# Mus musculus Eef1b2, Elongation factor 1-beta

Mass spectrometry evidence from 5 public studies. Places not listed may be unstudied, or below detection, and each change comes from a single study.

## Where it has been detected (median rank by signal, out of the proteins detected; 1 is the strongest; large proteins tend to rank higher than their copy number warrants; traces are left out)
- Hepa 1-6 cells — #73 of 4500 (1 study)
- Renca cells — #45 of 920 (1 study)
- kidney (Mus musculus with Mouse kidney parvovirus) — #830 of 2100 (1 study)
- aorta — #990 of 1500 (1 study)

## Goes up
- high-fat diet vs regular chow diet, 6 months [aorta of Ldlr-deficient mice]: 3.1-fold (n=4)

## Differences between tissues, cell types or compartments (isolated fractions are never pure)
- cerebellum vs frontal cortex [Mus musculus]: 1.6-fold lower (n=8)